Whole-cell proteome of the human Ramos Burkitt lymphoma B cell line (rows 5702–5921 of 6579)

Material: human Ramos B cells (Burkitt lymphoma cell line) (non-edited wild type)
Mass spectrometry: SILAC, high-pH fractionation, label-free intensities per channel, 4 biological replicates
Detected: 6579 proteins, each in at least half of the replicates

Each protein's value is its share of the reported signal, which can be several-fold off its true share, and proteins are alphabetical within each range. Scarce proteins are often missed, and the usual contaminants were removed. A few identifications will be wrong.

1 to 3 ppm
ABI2 Abl interactor 2
ACOX3 Peroxisomal acyl-coenzyme A oxidase 3
ACP3 Prostatic acid phosphatase
AFG1L AFG1-like ATPase
AKAP10 A-kinase anchor protein 10, mitochondrial
ANKRD27 Ankyrin repeat domain-containing protein 27
ANO10 Anoctamin-10
AP5Z1 AP-5 complex subunit zeta-1
ARG2 Arginase-2, mitochondrial
ARK2N Protein ARK2N
ASRGL1 Isoaspartyl peptidase/L-asparaginase
ATG16L1 Autophagy-related protein 16-1
ATP7A Copper-transporting ATPase 1
BBX HMG box transcription factor BBX
BCAP29 B-cell receptor-associated protein 29
BCAS3 BCAS3 microtubule associated cell migration factor
BLTP3B Bridge-like lipid transfer protein family member 3B
BRMS1L Breast cancer metastasis-suppressor 1-like protein
BSPRY B box and SPRY domain-containing protein
C15orf40 UPF0235 protein C15orf40
C18orf21 UPF0711 protein C18orf21
C2orf76 UPF0538 protein C2orf76
C7orf25 UPF0415 protein C7orf25
CALCOCO1 Calcium-binding and coiled-coil domain-containing protein 1
CCNDBP1 Cyclin-D1-binding protein 1
CDCA7L Cell division cycle-associated 7-like protein
CDK8 Cyclin-dependent kinase 8
CENPA Histone H3-like centromeric protein A
CENPE Centromere-associated protein E
CIZ1 Cip1-interacting zinc finger protein
CNOT6 CCR4-NOT transcription complex subunit 6
CNOT8 CCR4-NOT transcription complex subunit 8
COQ10B Coenzyme Q-binding protein COQ10 homolog B, mitochondrial
CRADD Death domain-containing protein CRADD
CREM cAMP-responsive element modulator
CTTNBP2NL CTTNBP2 N-terminal-like protein
DDA1 DET1- and DDB1-associated protein 1
DEF8 Differentially expressed in FDCP 8 homolog
DHRS13 Dehydrogenase/reductase SDR family member 13
DHRSX Polyprenol dehydrogenase
DNAJB14 DnaJ homolog subfamily B member 14
DOK1 Docking protein 1
DPM3 Dolichol-phosphate mannosyltransferase subunit 3
DPP8 Dipeptidyl peptidase 8
EDEM1 ER degradation-enhancing alpha-mannosidase-like protein 1
EIF4EBP2 Eukaryotic translation initiation factor 4E-binding protein 2
ELL3 RNA polymerase II elongation factor ELL3
ESCO2 N-acetyltransferase ESCO2
EXTL2 Exostosin-like 2
FAM234B Protein FAM234B
FAM76A Protein FAM76A
FBRS Probable fibrosin-1
FBXL19 F-box/LRR-repeat protein 19
FBXW11/BTRC F-box/WD repeat-containing protein 11
FCSK L-fucose kinase
FER Tyrosine-protein kinase Fer
GALNT1 Polypeptide N-acetylgalactosaminyltransferase 1
GBA1 Lysosomal acid glucosylceramidase
GID4 Glucose-induced degradation protein 4 homolog
GNA12 Guanine nucleotide-binding protein subunit alpha-12
GPBP1L1 Vasculin-like protein 1
GTF2H5 General transcription factor IIH subunit 5
HEATR6 HEAT repeat-containing protein 6
HID1 Protein HID1
HIGD2A HIG1 domain family member 2A, mitochondrial
HJURP Holliday junction recognition protein
HMBOX1 Homeobox-containing protein 1
HOXB4 Homeobox protein Hox-B4
ID3 DNA-binding protein inhibitor ID-3
ING1 Inhibitor of growth protein 1
INO80 Chromatin-remodeling ATPase INO80
INO80C INO80 complex subunit C
INO80E INO80 complex subunit E
INPP1 Inositol polyphosphate 1-phosphatase
INTS6L Integrator complex subunit 6-like
IP6K1 Inositol hexakisphosphate kinase 1
ITFG2 KICSTOR complex protein ITFG2
KAT2A Histone acetyltransferase KAT2A
KCTD9 BTB/POZ domain-containing protein KCTD9
KDM2B Lysine-specific demethylase 2B
KIF20B Kinesin-like protein KIF20B
KLF13 Krueppel-like factor 13
KMO Kynurenine 3-monooxygenase
KPTN KICSTOR complex protein kaptin
L3MBTL2 Lethal(3)malignant brain tumor-like protein 2
L3MBTL3 Lethal(3)malignant brain tumor-like protein 3
LCOR Ligand-dependent corepressor
LMO3 LIM domain only protein 3
LPGAT1 Acyl-CoA:lysophosphatidylglycerol acyltransferase 1
LRRC1 Leucine-rich repeat-containing protein 1
MAFG Transcription factor MafG
MAP3K2 Mitogen-activated protein kinase kinase kinase 2
MAP3K20 Mitogen-activated protein kinase kinase kinase 20
MARCHF6 E3 ubiquitin-protein ligase MARCHF6
MAST3 Microtubule-associated serine/threonine-protein kinase 3
MBP Myelin basic protein
MEIS2/MEIS1 Homeobox protein Meis2
MFSD10 Major facilitator superfamily domain-containing protein 10
MGAT3 Beta-1,4-mannosyl-glycoprotein 4-beta-N-acetylglucosaminyltransferase
MILR1 Allergin-1
MINDY3 Ubiquitin carboxyl-terminal hydrolase MINDY-3
MSMO1 Methylsterol monooxygenase 1
MT-ND4 NADH-ubiquinone oxidoreductase chain 4
MTERF4 Transcription termination factor 4, mitochondrial
MTFMT Methionyl-tRNA formyltransferase, mitochondrial
MTFR2 Mitochondrial fission regulator 2
MTG2 Mitochondrial ribosome-associated GTPase 2
MTHFSD Methenyltetrahydrofolate synthase domain-containing protein
MTMR10 Myotubularin-related protein 10
MTUS2 Microtubule-associated tumor suppressor candidate 2
MVB12A Multivesicular body subunit 12A
MYO5B Unconventional myosin-Vb
MYSM1 Deubiquitinase MYSM1
NGRN Neugrin
NPAT Protein NPAT
NPIPB3/NPIPB5/NPIPB4 Nuclear pore complex-interacting protein family member B3
NUSAP1 Nucleolar and spindle-associated protein 1
ODF2 Outer dense fiber protein 2
PABIR1 PPP2R1A-PPP2R2A-interacting phosphatase regulator 1
PALS1 Protein PALS1
PARP9 Protein mono-ADP-ribosyltransferase PARP9
PBXIP1 Pre-B-cell leukemia transcription factor-interacting protein 1
PDSS1 All trans-polyprenyl-diphosphate synthase PDSS1
PELI1 E3 ubiquitin-protein ligase pellino homolog 1
PHAF1 Phagosome assembly factor 1
PHF20 PHD finger protein 20
PIAS2 E3 SUMO-protein ligase PIAS2
PIGG GPI ethanolamine phosphate transferase 2, catalytic subunit
PIK3R2 Phosphatidylinositol 3-kinase regulatory subunit beta
PIP4P1 Type 1 phosphatidylinositol 4,5-bisphosphate 4-phosphatase
PJA2 E3 ubiquitin-protein ligase Praja-2
PLGRKT Plasminogen receptor (KT)
POLH DNA polymerase eta
PPIP5K1 Inositol hexakisphosphate and diphosphoinositol-pentakisphosphate kinase 1
PPP1R3D Protein phosphatase 1 regulatory subunit 3D
PPP2R2D Serine/threonine-protein phosphatase 2A 55 kDa regulatory subunit B delta isoform
PRXL2A Peroxiredoxin-like 2A
PTP4A1 Protein tyrosine phosphatase type IVA 1
PTPN22 Tyrosine-protein phosphatase non-receptor type 22
PYROXD1 Pyridine nucleotide-disulfide oxidoreductase domain-containing protein 1
R3HDM4 R3H domain-containing protein 4
RAB2B Ras-related protein Rab-2B
RAD51D DNA repair protein RAD51 homolog 4
RASGRP3 Ras guanyl-releasing protein 3
RBL1 Retinoblastoma-like protein 1
RBM47 RNA-binding protein 47
RBM48 RNA-binding protein 48
RGS19 Regulator of G-protein signaling 19
RILPL2 RILP-like protein 2
RNF123 E3 ubiquitin-protein ligase RNF123
RTTN Rotatin
RUFY3 Protein RUFY3
SAMD4B Protein Smaug homolog 2
SCAI Protein SCAI
SCAP Sterol regulatory element-binding protein cleavage-activating protein
SCYL3 Protein-associating with the carboxyl-terminal domain of ezrin
SHFL Shiftless antiviral inhibitor of ribosomal frameshifting protein
SIPA1L1 Signal-induced proliferation-associated 1-like protein 1
SLC20A1 Sodium-dependent phosphate transporter 1
SLC26A6 Solute carrier family 26 member 6
SLC37A4 Glucose-6-phosphate exchanger SLC37A4
SLC9A1 Sodium/hydrogen exchanger 1
SMPD2 Sphingomyelin phosphodiesterase 2
SNX11 Sorting nexin-11
SNX14 Sorting nexin-14
SNX19 Sorting nexin-19
SNX30 Sorting nexin-30
SP3 Transcription factor Sp3
SPG11 Spatacsin
SPI1 Transcription factor PU.1
SSH2 Protein phosphatase Slingshot homolog 2
STK38L Serine/threonine-protein kinase 38-like
STRADA STE20-related kinase adapter protein alpha
STXBP4 Syntaxin-binding protein 4
TAB2 TGF-beta-activated kinase 1 and MAP3K7-binding protein 2
TADA3 Transcriptional adapter 3
TARS3 Threonine--tRNA ligase 2, cytoplasmic
TAX1BP3 Tax1-binding protein 3
TBCEL Tubulin-specific chaperone cofactor E-like protein
TBCK TBC domain-containing protein kinase-like protein
TCHP Trichoplein keratin filament-binding protein
TECPR1 Tectonin beta-propeller repeat-containing protein 1
TERF1 Telomeric repeat-binding factor 1
TM7SF2 Delta(14)-sterol reductase TM7SF2
TMEM256 Transmembrane protein 256
TMEM38B Trimeric intracellular cation channel type B
TMEM63A Mechanosensitive cation channel TMEM63A
TMLHE Trimethyllysine dioxygenase, mitochondrial
TMT1B Thiol S-methyltransferase TMT1B
TRIO Triple functional domain protein
TRMT2B tRNA (uracil-5-)-methyltransferase homolog B
TSEN2 tRNA-splicing endonuclease subunit Sen2
TSGA10 Testis-specific gene 10 protein
TTC14 Tetratricopeptide repeat protein 14
TTC17 Tetratricopeptide repeat protein 17
TTF1 Transcription termination factor 1
TUT4 Terminal uridylyltransferase 4
UBAC2 Ubiquitin-associated domain-containing protein 2
UBASH3B Ubiquitin-associated and SH3 domain-containing protein B
UBE3D E3 ubiquitin-protein ligase E3D
VAMP4 Vesicle-associated membrane protein 4
VGLL4 Transcription cofactor vestigial-like protein 4
VTI1B Vesicle transport through interaction with t-SNAREs homolog 1B
WDFY1 WD repeat and FYVE domain-containing protein 1
WDR20 WD repeat-containing protein 20
WDR45B WD repeat domain phosphoinositide-interacting protein 3
WIPI1 WD repeat domain phosphoinositide-interacting protein 1
WWC3 Protein WWC3
XBP1 X-box-binding protein 1
ZC3H12A Endoribonuclease ZC3H12A
ZDHHC3 Palmitoyltransferase ZDHHC3
ZFX/ZFY Zinc finger X-chromosomal protein
ZMIZ2 Zinc finger MIZ domain-containing protein 2
ZMYM1 Zinc finger MYM-type protein 1
ZNF512 Zinc finger protein 512
ZNF579 Zinc finger protein 579
ZNF609 Zinc finger protein 609
ZNHIT3 Zinc finger HIT domain-containing protein 3
ZNHIT6 Box C/D snoRNA protein 1

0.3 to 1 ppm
ENTPD4 Ectonucleoside triphosphate diphosphohydrolase 4